**Pirfenidone effects on the whole-lung proteome of mice with epithelial Nedd4-2 deletion**

Mice lacking Nedd4-2 in lung epithelium, induced with doxycycline for two months, were randomised to food with or without pirfenidone (0.5% w/w) for one further month, with doxycycline continued. These mice develop progressive inflammation and fibrosis resembling idiopathic pulmonary fibrosis. Pirfenidone is an approved oral anti-fibrotic whose precise target is unknown; it dampens TGFβ-driven fibroblast activation and inflammatory cytokine production.

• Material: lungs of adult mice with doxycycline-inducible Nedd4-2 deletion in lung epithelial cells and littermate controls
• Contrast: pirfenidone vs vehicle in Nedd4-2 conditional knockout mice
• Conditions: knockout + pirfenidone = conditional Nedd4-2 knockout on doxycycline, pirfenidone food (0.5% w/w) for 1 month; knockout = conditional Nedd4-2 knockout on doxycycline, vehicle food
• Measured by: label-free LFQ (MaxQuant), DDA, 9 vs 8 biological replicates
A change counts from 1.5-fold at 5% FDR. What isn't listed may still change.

Of 4101 proteins tested, 24 were higher and 62 lower in “knockout + pirfenidone” than in “knockout”.

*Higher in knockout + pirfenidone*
Membrane-spanning 4-domains subfamily A member 4D (Ms4a4d): 2.6x, 6/6 agree; PHD finger protein 24 (Phf24): 2.3x, 6/6 agree; Ensconsin (Map7): 2x, 9/9 agree; Uteroglobin (Scgb1a1): 1.9x, 9/9 agree; Cold-inducible RNA-binding protein (Cirbp): 1.7x, 9/9 agree; Small nuclear ribonucleoprotein Sm D2 (Snrpd2): 1.7x, 9/9 agree; Calcium-binding protein 39-like (Cab39l): 1.7x, 5/5 agree; Syntaxin-binding protein 6 (Stxbp6): 1.7x, 7/8 agree.
Flavin-containing monooxygenase 3 (Fmo3): 1.7x, 9/9 agree; Myc target protein 1 (Myct1): 1.7x, 9/9 agree; Calcitonin gene-related peptide type 1 receptor (Calcrl): 1.6x, 9/9 agree; Mitochondrial inner membrane m-AAA protease component paraplegin (Spg7): 1.6x, 7/7 agree; Corticosteroid-binding globulin (Serpina6): 1.6x, 8/8 agree; Caveolae-associated protein 2 (Cavin2): 1.6x, 9/9 agree; Antithrombin-III (Serpinc1): 1.6x, 9/9 agree; C-X-C chemokine receptor type 4 (Cxcr4): 1.6x, 9/9 agree.
SH2 domain-containing adapter protein E (She): 1.6x, 9/9 agree; High mobility group nucleosome-binding domain-containing protein 3 (Hmgn3): 1.5x, 9/9 agree; Sciellin (Scel): 1.5x, 9/9 agree; USP6 N-terminal-like protein (Usp6nl): 1.5x, 9/9 agree; Band 4.1-like protein 4B (Epb41l4b): 1.5x, 9/9 agree; Fibroblast growth factor 1 (Fgf1): 1.5x, 9/9 agree; Transmembrane and coiled-coil domain protein 3 (Tmcc3): 1.5x, 9/9 agree; Cadherin-5 (Cdh5): 1.5x, 9/9 agree.

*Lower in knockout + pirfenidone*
Arginase-1 (Arg1): 75x, 7/7 agree; Chitinase-like protein 3 (Chil3): 7.8x, 9/9 agree; Eosinophil peroxidase (Epx): 6.2x, 8/8 agree; Bone marrow proteoglycan (Prg2): 5.2x, 9/9 agree; Integrin alpha-X (Itgax): 3.6x, 9/9 agree; Polyunsaturated fatty acid lipoxygenase ALOX15 (Alox15): 3.6x, 9/9 agree; Eosinophil cationic protein 2 (Ear2): 3x, 8/9 agree; Arachidonate 5-lipoxygenase-activating protein (Alox5ap): 2.2x, 7/7 agree; Macrophage mannose receptor 1 (Mrc1): 2.2x, 9/9 agree; Pulmonary surfactant-associated protein D (Sftpd): 2.2x, 8/9 agree; NPC intracellular cholesterol transporter 2 (Npc2): 2.1x, 9/9 agree; Cathepsin B (Ctsb): 2.1x, 9/9 agree; Cathepsin D (Ctsd): 2.1x, 9/9 agree; Integrin alpha-M (Itgam): 2.1x, 8/8 agree; Prosaposin (Psap): 2x, 9/9 agree; Galectin-3 (Lgals3): 2x, 9/9 agree; Neutrophil cytosol factor 2 (Ncf2): 1.9x, 9/9 agree; Protein S100-A4 (S100a4): 1.9x, 5/5 agree; Small ribosomal subunit protein uS13 (Rps18): 1.9x, 9/9 agree; Dedicator of cytokinesis protein 2 (Dock2): 1.9x, 9/9 agree; Gamma-interferon-inducible lysosomal thiol reductase (Ifi30): 1.9x, 9/9 agree; Diacylglycerol lipase-beta (Daglb): 1.9x, 9/9 agree; Cathepsin S (Ctss): 1.9x, 4/4 agree; Neutrophil cytosol factor 4 (Ncf4): 1.8x, 5/5 agree; NADPH oxidase 2 (Cybb): 1.8x, 8/9 agree; Sterol O-acyltransferase 1 (Soat1): 1.8x, 8/9 agree; CTP synthase 1 (Ctps1): 1.8x, 9/9 agree; Complement C1q subcomponent subunit B (C1qb): 1.7x, 8/8 agree.
H-2 class II histocompatibility antigen gamma chain (Cd74): 1.7x, 5/5 agree; Acyl-protein thioesterase 1 (Lypla1): 1.7x, 6/6 agree; Beta-hexosaminidase subunit beta (Hexb): 1.7x, 9/9 agree; Plastin-2 (Lcp1): 1.7x, 9/9 agree; Pro-cathepsin H (Ctsh): 1.7x, 9/9 agree; Chitinase-3-like protein 1 (Chi3l1): 1.7x, 9/9 agree; Cathepsin Z (Ctsz): 1.7x, 9/9 agree; Macrophage-capping protein (Capg): 1.7x, 9/9 agree; Peroxisomal acyl-coenzyme A oxidase 3 (Acox3): 1.7x, 9/9 agree; Serpin H1 (Serpinh1): 1.7x, 9/9 agree; Procathepsin L (Ctsl): 1.7x, 9/9 agree; Glycogen phosphorylase, liver form (Pygl): 1.7x, 9/9 agree; Galectin-1 (Lgals1): 1.7x, 9/9 agree; Glutamine--fructose-6-phosphate aminotransferase [isomerizing] 1 (Gfpt1): 1.6x, 9/9 agree; Phosphoserine aminotransferase (Psat1): 1.6x, 8/8 agree; Vesicular integral-membrane protein VIP36 (Lman2): 1.6x, 8/9 agree; 14-3-3 protein sigma (Sfn): 1.6x, 9/9 agree; Fascin (Fscn1): 1.6x, 9/9 agree; Signal peptidase complex subunit 2 (Spcs2): 1.6x, 9/9 agree; Integrin beta-2 (Itgb2): 1.6x, 9/9 agree; H-2 class II histocompatibility antigen, A beta chain (H2-Ab1): 1.6x, 9/9 agree; H-2 class II histocompatibility antigen, E-Q beta chain (H2-Eb1): 1.6x, 9/9 agree; Brain acid soluble protein 1 (Basp1): 1.6x, 7/7 agree; Small ribosomal subunit protein uS15 (Rps13): 1.6x, 9/9 agree; Small ribosomal subunit protein uS8 (Rps15a): 1.6x, 8/9 agree; DnaJ homolog subfamily B member 11 (Dnajb11): 1.6x, 8/8 agree; Interferon-activable protein 211 (Ifi211/Ifi205a): 1.5x, 9/9 agree; Alpha-mannosidase 2 (Man2a1): 1.5x, 9/9 agree.
Large ribosomal subunit protein P2 (Rplp2): 1.5x, 9/9 agree; Sodium/potassium-transporting ATPase subunit beta-1 (Atp1b1): 1.5x, 9/9 agree; Large ribosomal subunit protein uL22 (Rpl17): 1.5x, 8/9 agree; Tyrosine-protein kinase SYK (Syk): 1.5x, 8/9 agree; Interleukin-33 (Il33): 1.5x, 8/8 agree; Protein disulfide-isomerase A4 (Pdia4): 1.5x, 9/9 agree.

The proteins that fall with pirfenidone are mainly eosinophil (Epx, Prg2, Ear2) and macrophage markers (Arg1, Chil3, Itgax, Mrc1, cathepsins, MHC class II), together with NADPH oxidase subunits. This suggests fewer inflammatory cells rather than changes within a single cell type. Club-cell Scgb1a1 and endothelial Calcrl rise, moving toward levels seen in control lungs, and endothelial Cdh5 also rises.